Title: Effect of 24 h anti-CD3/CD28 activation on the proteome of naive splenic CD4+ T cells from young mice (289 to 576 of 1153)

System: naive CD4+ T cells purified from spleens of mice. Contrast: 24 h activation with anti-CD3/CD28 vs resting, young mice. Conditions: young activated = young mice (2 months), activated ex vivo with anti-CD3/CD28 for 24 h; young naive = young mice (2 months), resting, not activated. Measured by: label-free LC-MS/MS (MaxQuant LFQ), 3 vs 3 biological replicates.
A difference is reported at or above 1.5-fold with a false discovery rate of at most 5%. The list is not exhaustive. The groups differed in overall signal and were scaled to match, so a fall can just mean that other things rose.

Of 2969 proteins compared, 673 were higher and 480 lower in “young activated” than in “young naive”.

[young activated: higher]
gene	fold_change	same_direction_in
Heatr1	4-fold	3/3
Wdr75	4-fold	3/3
Mcl1	4-fold	2/2
Utp4	3.9-fold	3/3
Cad	3.9-fold	3/3
Mcm4	3.9-fold	3/3
Psme3	3.8-fold	3/3
Rars2	3.8-fold	2/2
Apobec3	3.8-fold	2/2
Nip7	3.8-fold	3/3
Mcm7	3.8-fold	3/3
Dhx29	3.8-fold	2/2
Naa40	3.8-fold	3/3
Ipo5	3.8-fold	3/3
Prmt3	3.8-fold	3/3
Pold1	3.7-fold	3/3
Noc4l	3.7-fold	3/3
Shmt2	3.7-fold	3/3
Rbm28	3.7-fold	3/3
Gfpt1	3.7-fold	3/3
Eef1b	3.6-fold	3/3
Memo1	3.6-fold	3/3
Pdia6	3.6-fold	3/3
Iars1	3.6-fold	3/3
Fasn	3.5-fold	3/3
Tbl3	3.5-fold	3/3
Junb	3.5-fold	2/2
G3bp1	3.5-fold	3/3
Dnmt1	3.5-fold	3/3
Nolc1	3.5-fold	3/3
Dhfr	3.5-fold	2/2
Shmt1	3.5-fold	3/3
Ntmt1	3.5-fold	3/3
Poldip2	3.4-fold	3/3
Mrpl39	3.4-fold	3/3
Nab2	3.4-fold	3/3
Usp15	3.4-fold	3/3
Eif4e2	3.4-fold	2/2
Psmg2	3.4-fold	2/2
Caprin1	3.4-fold	3/3
Mrps15	3.4-fold	2/2
Ddx49	3.3-fold	2/2
Emc1	3.3-fold	3/3
Gtf2e1	3.3-fold	3/3
Rrp1	3.3-fold	3/3
Ifrd2	3.3-fold	3/3
Hdlbp	3.3-fold	3/3
Acot7	3.3-fold	3/3
Pes1	3.2-fold	3/3
Metap1	3.2-fold	3/3
Adss2	3.2-fold	3/3
Rbpj	3.2-fold	3/3
Larp1	3.2-fold	3/3
Wdr36	3.2-fold	3/3
Eef1g	3.2-fold	3/3
Nle1	3.2-fold	3/3
Aamp	3.2-fold	2/2
Impdh2	3.1-fold	3/3
Mcmbp	3.1-fold	3/3
Mrpl15	3.1-fold	2/2
Yars2	3.1-fold	2/2
Aarsd1	3-fold	3/3
Eif2b4	3-fold	3/3
Gart	3-fold	3/3
Septin11	3-fold	3/3
Rfc5	3-fold	3/3
Agps	3-fold	2/2
Epb41	2.9-fold	3/3
Rab8b	2.9-fold	3/3
Rfc2	2.9-fold	3/3
Mybbp1a	2.9-fold	3/3
Mad2l1	2.9-fold	3/3
Srpra	2.8-fold	2/2
Wdr74	2.8-fold	2/2
Ube2o	2.8-fold	2/2
Casp3	2.8-fold	3/3
Ythdf2	2.8-fold	3/3
Las1l	2.8-fold	3/3
Aars1	2.8-fold	3/3
Birc6	2.8-fold	3/3
Mak16	2.8-fold	3/3
Sec61g	2.8-fold	3/3
Ppp1r14b	2.8-fold	3/3
Mrps17	2.8-fold	2/2
Ddx3x	2.8-fold	3/3
Ctps1	2.7-fold	3/3
Tmem33	2.7-fold	3/3
Mrps35	2.7-fold	2/2
Kpna3	2.7-fold	3/3
Dhx30	2.7-fold	2/2
Psmb6	2.7-fold	3/3
Hsp90b1	2.7-fold	3/3
Eif2b1	2.7-fold	3/3
Tpt1	2.7-fold	3/3
Abcf3	2.7-fold	3/3
Pabpc1	2.7-fold	3/3
MGI:2138299	2.7-fold	2/2
Stx8	2.7-fold	2/2
Tm9sf4	2.7-fold	2/2
Pwp2	2.7-fold	3/3
Hspd1	2.7-fold	3/3
Mrto4	2.6-fold	3/3
Rrp15	2.6-fold	3/3
Ints7	2.6-fold	3/3
Bms1	2.6-fold	3/3
Ptcd3	2.6-fold	3/3
Eif4g1	2.6-fold	3/3
Ankrd17	2.6-fold	2/2
Pold2	2.6-fold	2/2
Rsl1d1	2.6-fold	3/3
Pa2g4	2.6-fold	3/3
Eif2b3	2.6-fold	3/3
Polr1c	2.6-fold	2/2
Bccip	2.6-fold	3/3
G3bp2	2.6-fold	3/3
Plp2	2.6-fold	3/3
Rpl37	2.6-fold	3/3
Hsp90ab1	2.6-fold	3/3
Rpl9	2.6-fold	3/3
Ddx19a	2.5-fold	3/3
Psmd4	2.5-fold	3/3
Bag6	2.5-fold	3/3
Rps27l	2.5-fold	3/3
Sar1a	2.5-fold	3/3
Prkca	2.5-fold	3/3
Lsg1	2.5-fold	2/2
Dcp1a	2.5-fold	3/3
Zpr1	2.5-fold	3/3
Lars1	2.5-fold	3/3
Rrp12	2.5-fold	3/3
Mif	2.5-fold	3/3
Oat	2.5-fold	3/3
Nol6	2.5-fold	3/3
Pum3	2.5-fold	3/3
Btf3	2.5-fold	3/3
Eif2b5	2.5-fold	3/3
Kti12	2.5-fold	3/3
Timm23	2.5-fold	3/3
Fdps	2.5-fold	3/3
Prmt5	2.4-fold	3/3
Ddx21	2.4-fold	3/3
Eif5a	2.4-fold	3/3
Rps15	2.4-fold	3/3
Sec24b	2.4-fold	3/3

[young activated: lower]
gene	fold_change	same_direction_in
Lgals1	2.4-fold	3/3
Inpp1	2.4-fold	3/3
Irgm1	2.4-fold	3/3
Cotl1	2.4-fold	3/3
Arhgap45	2.4-fold	3/3
Il16	2.4-fold	3/3
Add1	2.4-fold	3/3
Anxa6	2.4-fold	3/3
Gimap4	2.3-fold	3/3
Hmgn2	2.3-fold	3/3
Lta4h	2.3-fold	3/3
Acaa2	2.3-fold	3/3
Ddx51	2.3-fold	3/3
Grk6	2.3-fold	3/3
Sptan1	2.3-fold	3/3
Coro7	2.3-fold	3/3
Lmnb1	2.3-fold	3/3
Q6PIU9	2.3-fold	3/3
Sh3bgrl3	2.3-fold	3/3
Glrx	2.3-fold	3/3
Akr1c13	2.3-fold	3/3
Sptbn1	2.3-fold	3/3
Casp6	2.3-fold	3/3
Skap1	2.3-fold	3/3
Tmsb4x	2.3-fold	3/3
H4c1	2.3-fold	3/3
Hmgb1	2.3-fold	3/3
Gpsm3	2.3-fold	3/3
Acat1	2.3-fold	3/3
Actbl2	2.3-fold	2/2
Add3	2.3-fold	3/3
Tbc1d10c	2.2-fold	3/3
Hist2h2aa1	2.2-fold	3/3
Sri	2.2-fold	3/3
Lbr	2.2-fold	3/3
Tmem43	2.2-fold	3/3
Idh2	2.2-fold	3/3
Sit1	2.2-fold	2/2
B2m	2.2-fold	3/3
H2-Q7	2.2-fold	3/3
Stim1	2.2-fold	3/3
Tap2	2.2-fold	3/3
Smarca2	2.2-fold	3/3
Grap2	2.2-fold	3/3
Tmsb10	2.2-fold	3/3
Lmnb2	2.2-fold	3/3
Tapbp	2.2-fold	3/3
Cmas	2.2-fold	3/3
Gimap7	2.2-fold	3/3
Prdx5	2.2-fold	3/3
Thy1	2.2-fold	3/3
Ncln	2.2-fold	3/3
Slc25a12	2.2-fold	3/3
Chmp1b2	2.2-fold	3/3
H2bc12	2.2-fold	3/3
Dffb	2.2-fold	3/3
Ada	2.2-fold	3/3
Hist1h2af	2.2-fold	3/3
Myo1g	2.1-fold	3/3
Capn1	2.1-fold	3/3
Eif4a2	2.1-fold	3/3
Taldo1	2.1-fold	3/3
Coro1a	2.1-fold	3/3
Actn1	2.1-fold	3/3
Ldhb	2.1-fold	3/3
Pik3cd	2.1-fold	3/3
Ctsa	2.1-fold	3/3
Sh2d1a	2.1-fold	3/3
Ccm2	2.1-fold	2/2
Twf2	2.1-fold	3/3
Stk4	2.1-fold	3/3
Mdp1	2.1-fold	3/3
Gatd3	2.1-fold	3/3
Acyp1	2.1-fold	3/3
Ppa2	2.1-fold	3/3
Cirbp	2.1-fold	2/2
Rcsd1	2.1-fold	3/3
Cbx3	2.1-fold	3/3
Cbx1	2.1-fold	3/3
Flna	2.1-fold	3/3
Macroh2a1	2.1-fold	3/3
Ppp3cb	2.1-fold	3/3
Rgs10	2.1-fold	3/3
Crlf3	2.1-fold	3/3
Anp32a	2.1-fold	3/3
Def6	2.1-fold	3/3
Tfam	2.1-fold	3/3
Tpp1	2.1-fold	3/3
Ostf1	2.1-fold	3/3
Carmil2	2-fold	3/3
Dhcr7	2-fold	3/3
Pycard	2-fold	3/3
Stat5b	2-fold	3/3
Capn2	2-fold	3/3
Rac2	2-fold	3/3
Bcl11b	2-fold	3/3
Stk38	2-fold	3/3
Ethe1	2-fold	3/3
Abracl	2-fold	3/3
Cox6b1	2-fold	3/3
Pik3r4	2-fold	3/3
Prorsd1	2-fold	3/3
H3c2	2-fold	3/3
Chmp1a	2-fold	3/3
Bin1	2-fold	3/3
Gbp2	2-fold	3/3
Gpd1l	2-fold	3/3
Me2	2-fold	3/3
Amdhd2	2-fold	3/3
Ivd	2-fold	3/3
Asl	2-fold	3/3
Naxe	2-fold	3/3
Hdhd5	2-fold	3/3
Mob4	2-fold	3/3
Camk4	2-fold	3/3
Stk10	2-fold	3/3
Smarcc2	2-fold	3/3
Anxa11	2-fold	3/3
Pip4k2a	2-fold	3/3
Etfdh	2-fold	3/3
Wdr1	2-fold	3/3
Ezr	2-fold	3/3
Hsdl1	2-fold	3/3
Ak3	2-fold	2/2
Grhpr	2-fold	3/3
Nudt16	1.9-fold	3/3
Gnai2	1.9-fold	3/3
Acap1	1.9-fold	3/3
Nt5c	1.9-fold	3/3
Irf2bpl	1.9-fold	3/3
Plec	1.9-fold	3/3
Cpt2	1.9-fold	3/3
Pdlim1	1.9-fold	3/3
Hsd17b11	1.9-fold	3/3
Nfatc2ip	1.9-fold	3/3
Prkcq	1.9-fold	3/3
Ppp1r11	1.9-fold	3/3
Ass1	1.9-fold	3/3
Rala	1.9-fold	2/2
Msra	1.9-fold	3/3
Tmx4	1.9-fold	3/3
Slc25a11	1.9-fold	3/3
Slc25a13	1.9-fold	3/3
Pcif1	1.9-fold	3/3